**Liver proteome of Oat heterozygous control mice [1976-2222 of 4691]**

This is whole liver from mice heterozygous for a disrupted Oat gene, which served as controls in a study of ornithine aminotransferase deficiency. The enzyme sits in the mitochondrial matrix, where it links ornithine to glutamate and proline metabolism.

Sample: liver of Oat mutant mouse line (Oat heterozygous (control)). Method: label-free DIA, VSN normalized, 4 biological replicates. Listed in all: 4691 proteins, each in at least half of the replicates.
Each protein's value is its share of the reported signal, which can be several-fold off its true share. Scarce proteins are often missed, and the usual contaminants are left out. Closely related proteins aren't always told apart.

Gene name	Name	Share (ppm)
Rcc1	Regulator of chromosome condensation	29
Nat8f1	N-acetyltransferase 8F1	29
Osbp	Oxysterol-binding protein 1	29
Smu1	WD40 repeat-containing protein SMU1	29
Csk	Tyrosine-protein kinase CSK	29
Dusp3	Dual specificity protein phosphatase 3	29
Plpp3	Phospholipid phosphatase 3	29
Pcdh1	Protocadherin 1	29
Mocs1	Molybdenum cofactor biosynthesis protein 1	29
Eml6	Echinoderm microtubule-associated protein-like 6	29
As3mt	Arsenite methyltransferase	29
Ptpn1	Tyrosine-protein phosphatase non-receptor type 1	29
Psmb9	Proteasome subunit beta type-9	28
Eloc	Elongin-C	28
Acsf3	Malonate--CoA ligase ACSF3, mitochondrial	28
Tap2	Antigen peptide transporter 2	28
Sgta	Small glutamine-rich tetratricopeptide repeat-containing protein alpha	28
Mta2	Metastasis-associated protein MTA2	28
Emc3	ER membrane protein complex subunit 3	28
Aarsd1	Alanyl-tRNA editing protein Aarsd1	28
Dbnl	Drebrin-like protein	28
Pfas	Phosphoribosylformylglycinamidine synthase	28
Tbc1d15	TBC1 domain family member 15	28
Cmah	Cytidine monophosphate-N-acetylneuraminic acid hydroxylase	28
Fam136a	Protein FAM136A	28
Adpgk	ADP-dependent glucokinase	28
Ndufa2	NADH dehydrogenase [ubiquinone] 1 alpha subcomplex subunit 2	28
Galt	Galactose-1-phosphate uridylyltransferase	28
Sult2a2	Sulfotransferase 2A2	28
Mrpl9	Large ribosomal subunit protein bL9m	28
Ppic	Peptidyl-prolyl cis-trans isomerase C	28
Pfdn2	Prefoldin subunit 2	28
Efl1	Elongation factor-like GTPase 1	28
Prrc1	Protein PRRC1	28
C5	Complement C5	28
Rab32	Ras-related protein Rab-32	28
Lsr	Lipolysis-stimulated lipoprotein receptor	28
Slc38a3	Sodium-coupled neutral amino acid transporter 3	28
Ifitm3	Interferon-induced transmembrane protein 3	28
Cyp2c54	Cytochrome P450 2C54	28
Snap47	Synaptosomal-associated protein 47	27
Rad23b	UV excision repair protein RAD23 homolog B	27
Septin11	Septin-11	27
U2af1	Splicing factor U2AF 35 kDa subunit	27
Letmd1	LETM1 domain-containing protein 1	27
Fscn1	Fascin	27
Ppme1	Protein phosphatase methylesterase 1	27
Pex16	Peroxisomal membrane protein PEX16	27
Abca1	Phospholipid-transporting ATPase ABCA1	27
Papss1	Bifunctional 3'-phosphoadenosine 5'-phosphosulfate synthase 1	27
Mrpl17	Large ribosomal subunit protein bL17m	27
Dhx29	ATP-dependent RNA helicase DHX29	27
Ces1e	Carboxylesterase 1E	27
Rbbp9	Serine hydrolase RBBP9	27
Eif2b5	Translation initiation factor eIF2B subunit epsilon	27
Abcb8	Mitochondrial potassium channel ATP-binding subunit	27
Galns	N-acetylgalactosamine-6-sulfatase	27
Ddx39a	ATP-dependent RNA helicase DDX39A	27
Tut7	Terminal uridylyltransferase 7	27
Atp6v1f	V-type proton ATPase subunit F	27
Spcs1	Signal peptidase complex subunit 1	27
Cep89	Centrosomal protein of 89 kDa	27
Glrx	Glutaredoxin-1	27
Cops6	COP9 signalosome complex subunit 6	27
Stx12	Syntaxin-12	27
Odr4	Protein odr-4 homolog	27
Prune1	Exopolyphosphatase PRUNE1	27
Yars2	Tyrosine--tRNA ligase, mitochondrial	27
Acat2	Acetyl-CoA acetyltransferase, cytosolic	27
Hspa13	Heat shock 70 kDa protein 13	27
Ankfy1	Rabankyrin-5	27
Denr	Density-regulated protein	27
Vps13c	Intermembrane lipid transfer protein VPS13C	27
Crip2	Cysteine-rich protein 2	27
Hgsnat	Heparan-alpha-glucosaminide N-acetyltransferase	27
Acat3	Acetyl-Coenzyme A acetyltransferase 3	27
Ceacam1	Cell adhesion molecule CEACAM1	27
Lrba	Lipopolysaccharide-responsive and beige-like anchor protein	26
Uba5	Ubiquitin-like modifier-activating enzyme 5	26
Aftph	Aftiphilin	26
Jak1	Tyrosine-protein kinase JAK1	26
Itih3	Inter-alpha-trypsin inhibitor heavy chain H3	26
Marchf5	E3 ubiquitin-protein ligase MARCHF5	26
Ighg2b	Immunoglobulin heavy constant gamma 2B	26
Cul4a	Cullin-4A	26
Fubp3	Far upstream element (FUSE)-binding protein 3	26
Ggct	Gamma-glutamylcyclotransferase	26
Parva	Alpha-parvin	26
Abhd16a	Phosphatidylserine lipase ABHD16A	26
Ap2s1	AP-2 complex subunit sigma	26
Fip1l1	Pre-mRNA 3'-end-processing factor FIP1	26
Ncald	Neurocalcin-delta	26
Fahd1	Oxaloacetate tautomerase FAHD1, mitochondrial	26
Akr1b8	Aldose reductase-related protein 2	26
Klc4	Kinesin light chain 4	26
Lima1	LIM domain and actin-binding protein 1	26
Thop1	Thimet oligopeptidase	26
Rasa1	RAS p21 protein activator 1	26
Kras	GTPase KRas	26
Gpam	Glycerol-3-phosphate acyltransferase 1, mitochondrial	26
Cyp2f2	Cytochrome P450 2F2	26
Trappc2l	Trafficking protein particle complex subunit 2-like protein	26
Fads6	Fatty acid desaturase 6	26
Ybx3	Y-box-binding protein 3	26
Nsf	Vesicle-fusing ATPase	26
Mrpl38	Large ribosomal subunit protein mL38	26
Gps1	COP9 signalosome complex subunit 1	26
Agk	Acylglycerol kinase, mitochondrial	25
Mapre1	Microtubule-associated protein RP/EB family member 1	25
Fkbp15	FK506-binding protein 15	25
Q5EBG8	Uncharacterized protein C1orf50 homolog	25
Pecam1	Platelet endothelial cell adhesion molecule	25
Gm4951	Interferon-gamma-inducible GTPase Ifgga2 protein	25
Diaph1	Protein diaphanous homolog 1	25
Arfgap1	ADP-ribosylation factor GTPase-activating protein 1	25
Nadsyn1	Glutamine-dependent NAD(+) synthetase	25
Xrn2	5'-3' exoribonuclease 2	25
Pex11g	Peroxisomal membrane protein 11C	25
Glg1	Golgi apparatus protein 1	25
Flii	Protein flightless-1 homolog	25
Tbc1d5	TBC1 domain family member 5	25
Bcs1l	Mitochondrial chaperone BCS1	25
Mpdu1	Mannose-P-dolichol utilization defect 1 protein	25
Nae1	NEDD8-activating enzyme E1 regulatory subunit	25
Slc4a4	Electrogenic sodium bicarbonate cotransporter 1	25
Smap1	Stromal membrane-associated protein 1	25
Usp7	Ubiquitin carboxyl-terminal hydrolase 7	25
Plbd1	Phospholipase B-like 1	25
Stat5b	Signal transducer and activator of transcription 5B	25
Nploc4	Nuclear protein localization protein 4 homolog	25
Mpi	Mannose-6-phosphate isomerase	25
Slco1a4	Solute carrier organic anion transporter family member 1A4	24
Herc4	Probable E3 ubiquitin-protein ligase HERC4	24
Banf1	Barrier-to-autointegration factor	24
Tial1	Nucleolysin TIAR	24
Nagk	N-acetyl-D-glucosamine kinase	24
Tcea1	Transcription elongation factor A protein 1	24
Mrpl4	Large ribosomal subunit protein uL4m	24
Dhrs7	Dehydrogenase/reductase SDR family member 7	24
Ap1s1	AP-1 complex subunit sigma-1A	24
Galk2	N-acetylgalactosamine kinase	24
Atpaf2	ATP synthase mitochondrial F1 complex assembly factor 2	24
Pcna	Proliferating cell nuclear antigen	24
Sars2	Serine--tRNA ligase, mitochondrial	24
Rcn2	Reticulocalbin-2	24
Smap2	Stromal membrane-associated protein 2	24
Ppp2r2a	Serine/threonine-protein phosphatase 2A 55 kDa regulatory subunit B alpha isoform	24
Hsbp1	Heat shock factor-binding protein 1	24
Tcerg1	Transcription elongation regulator 1	24
Snrpa	U1 small nuclear ribonucleoprotein A	24
Cfl2	Cofilin-2	24
Cul2	Cullin-2	24
Gbp7	Guanylate-binding protein 7	24
Fen1	Flap endonuclease 1	24
Map2k2	Dual specificity mitogen-activated protein kinase kinase 2	24
Vps26b	Vacuolar protein sorting-associated protein 26B	24
Pml	Protein PML	24
Arfgef2	Brefeldin A-inhibited guanine nucleotide-exchange protein 2	24
Xpo7	Exportin-7	24
Mvk	Mevalonate kinase	24
Inhca	Inhibitor of carbonic anhydrase	24
Cyp2a22	Cyp2a22 protein	24
Sfn	14-3-3 protein sigma	24
Dynll2	Dynein light chain 2, cytoplasmic	24
Hat1	Histone acetyltransferase type B catalytic subunit	24
Rhot2	Mitochondrial Rho GTPase 2	24
F10	Coagulation factor X	24
Ca8	Carbonic anhydrase-related protein	24
Stau1	Double-stranded RNA-binding protein Staufen homolog 1	23
Pak2	Serine/threonine-protein kinase PAK 2	23
Csrp2	Cysteine and glycine-rich protein 2	23
Lclat1	Lysocardiolipin acyltransferase 1	23
Poldip3	Polymerase delta-interacting protein 3	23
Ermp1	Endoplasmic reticulum metallopeptidase 1	23
Ngp	Neutrophilic granule protein	23
Spart	Spartin	23
Scyl2	SCY1-like protein 2	23
Atp6v1h	V-type proton ATPase subunit H	23
Gfer	FAD-linked sulfhydryl oxidase ALR	23
Tnpo1	Transportin-1	23
Trnt1	CCA tRNA nucleotidyltransferase 1, mitochondrial	23
Pdk1	[Pyruvate dehydrogenase (acetyl-transferring)] kinase isozyme 1, mitochondrial	23
Pam16	Mitochondrial import inner membrane translocase subunit TIM16	23
Ncbp1	Nuclear cap-binding protein subunit 1	23
Hmgb3	High mobility group protein B3	23
Atp6v1c1	V-type proton ATPase subunit C 1	23
Gmppa	Mannose-1-phosphate guanylyltransferase regulatory subunit alpha	23
Ipo4	Importin-4	23
Erg28	Ergosterol biosynthetic protein 28 homolog	23
Hcfc1	Host cell factor 1	23
Nes	Nestin	23
Fbxo22	F-box only protein 22	23
Cyp2c39	Cytochrome P450 2C39	23
Dctn1	Dynactin subunit 1	23
Rsu1	Ras suppressor protein 1	23
Spag9	C-Jun-amino-terminal kinase-interacting protein 4	23
Ppp5c	Serine/threonine-protein phosphatase 5	23
Pdhx	Pyruvate dehydrogenase protein X component, mitochondrial	23
Dgat1	Diacylglycerol O-acyltransferase 1	23
Ckap4	Cytoskeleton-associated protein 4	23
Fitm2	Acyl-coenzyme A diphosphatase FITM2	23
Pafah2	Platelet-activating factor acetylhydrolase 2, cytoplasmic	23
Glb1	Beta-galactosidase	23
Mrpl22	Large ribosomal subunit protein uL22m	22
P2rx4	P2X purinoceptor 4	22
Ptbp3	Polypyrimidine tract-binding protein 3	22
Cops5	COP9 signalosome complex subunit 5	22
Snu13	NHP2-like protein 1	22
Cops3	COP9 signalosome complex subunit 3	22
Timm29	Mitochondrial import inner membrane translocase subunit Tim29	22
Nasp	Nuclear autoantigenic sperm protein	22
Mcts1	Malignant T-cell-amplified sequence 1	22
Retreg3	Reticulophagy regulator 3	22
Msh6	DNA mismatch repair protein Msh6	22
Sel1l	Protein sel-1 homolog 1	22
Snap29	Synaptosomal-associated protein 29	22
Rpl36a	Large ribosomal subunit protein eL42	22
Rdh14	Retinol dehydrogenase 14	22
Ptpn11	Tyrosine-protein phosphatase non-receptor type 11	22
Csnk1a1	Casein kinase I isoform alpha	22
Selenot	Thioredoxin reductase-like selenoprotein T	22
Aars2	Alanine--tRNA ligase, mitochondrial	22
Ranbp3	Ran-binding protein 3	22
Kpna2	Importin subunit alpha-1	22
Setd3	Actin-histidine N-methyltransferase	22
Pik3cb	Phosphatidylinositol 4,5-bisphosphate 3-kinase catalytic subunit beta isoform	22
Get4	Golgi to ER traffic protein 4 homolog	22
Tmem30a	Cell cycle control protein 50A	22
Arfip1	Arfaptin-1	22
Pisd	Phosphatidylserine decarboxylase proenzyme, mitochondrial	22
Herc1	HECT and RLD domain-containing E3 ubiquitin protein ligase family member 1	22
Mospd2	Motile sperm domain-containing protein 2	22
Fth1	Ferritin heavy chain	22
Mrpl47	Large ribosomal subunit protein uL29m	22
Rnaset2a	Ribonuclease T2-A	22
Mrpl21	Large ribosomal subunit protein bL21m	21
Lancl2	LanC-like protein 2	21
Hmbs	Porphobilinogen deaminase	21
Tor2a	Torsin-2A	21
Cab39l	Calcium-binding protein 39-like	21
Ccdc51	Mitochondrial potassium channel	21
Spta1	Spectrin alpha chain, erythrocytic 1	21
Serpinf1	Pigment epithelium-derived factor	21
Map2k1	Dual specificity mitogen-activated protein kinase kinase 1	21
Slc44a3	Choline transporter-like protein 3	21
Lig3	DNA ligase 3	21
Abhd6	Monoacylglycerol lipase ABHD6	21